**Proteins co-immunoprecipitating with EZH2 from human LM-MEL-45 melanoma cells**

EZH2 is the catalytic subunit of polycomb repressive complex 2, which methylates histone H3 at lysine 27. It was immunoprecipitated from LM-MEL-45 melanoma cells and compared with an isotype IgG control. The study links a cytosolic pool of EZH2 to IMPDH2, the rate-limiting enzyme of guanine nucleotide synthesis, and to actomyosin contractility.

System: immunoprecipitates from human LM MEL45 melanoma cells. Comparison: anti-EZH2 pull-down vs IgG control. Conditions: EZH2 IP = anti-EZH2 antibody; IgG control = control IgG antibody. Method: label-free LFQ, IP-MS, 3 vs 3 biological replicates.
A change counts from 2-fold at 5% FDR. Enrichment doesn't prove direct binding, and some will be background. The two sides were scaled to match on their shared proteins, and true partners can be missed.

Of 69 proteins tested, 33 were enriched.

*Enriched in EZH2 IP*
MYH9 (Myosin-9)	370-fold, 3/3 agree
VIM (Vimentin)	39-fold, 3/3 agree
ACTB (Actin, cytoplasmic 1)	2.7-fold, 3/3 agree

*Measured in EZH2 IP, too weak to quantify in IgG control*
KIF5B (Kinesin-1 heavy chain)	3/3 replicates
SUZ12 (Polycomb protein SUZ12)	3/3 replicates
EZH2 (Histone-lysine N-methyltransferase EZH2)	3/3 replicates
MYL6 (Myosin light polypeptide 6)	3/3 replicates
KLC2 (Kinesin light chain 2)	3/3 replicates
KLC1 (Kinesin light chain 1)	3/3 replicates
CALM3/CALM2/CALM1 (Calmodulin-3)	3/3 replicates
IMPDH2 (Inosine-5'-monophosphate dehydrogenase 2)	3/3 replicates
MTF2 (Metal-response element-binding transcription factor 2)	3/3 replicates
KLC4 (Kinesin light chain 4)	3/3 replicates
RBBP7 (Histone-binding protein RBBP7)	3/3 replicates
BTBD19 (BTB/POZ domain-containing protein 19)	3/3 replicates
MYO1C (Unconventional myosin-Ic)	3/3 replicates
MYL12A/MYL12B (Myosin regulatory light chain 12A)	3/3 replicates
PHF1 (PHD finger protein 1)	3/3 replicates
EED (Polycomb protein EED)	3/3 replicates
JARID2 (Protein Jumonji)	3/3 replicates
MYH14 (Myosin-14)	3/3 replicates
MYH10 (Myosin-10)	3/3 replicates
AEBP2 (Zinc finger protein AEBP2)	3/3 replicates
MYO1B (Unconventional myosin-Ib)	3/3 replicates
EZH1 (Histone-lysine N-methyltransferase EZH1)	3/3 replicates
RPL13 (Large ribosomal subunit protein eL13)	3/3 replicates
RBBP4 (Histone-binding protein RBBP4)	3/3 replicates
RPS27A/UBA52/UBB/… (Ubiquitin-ribosomal protein eS31 fusion protein)	3/3 replicates
EPOP (Elongin BC and Polycomb repressive complex 2-associated protein)	3/3 replicates
UBR4 (E3 ubiquitin-protein ligase UBR4)	3/3 replicates
FAU (Ubiquitin-like FUBI-ribosomal protein eS30 fusion protein)	3/3 replicates
NPLOC4 (Nuclear protein localization protein 4 homolog)	3/3 replicates
RPS8 (Small ribosomal subunit protein eS8)	3/3 replicates

Actomyosin components are prominent in this pull-down: non-muscle myosin-9 with its light chain MYL6, the unconventional myosins MYO1B and MYO1C, and calmodulin. Kinesin-1 heavy chain KIF5B and several kinesin light chains were also found only with EZH2, as were IMPDH2 and the PRC2 subunits SUZ12, MTF2 and RBBP7. Enrichment in an immunoprecipitate does not show direct binding.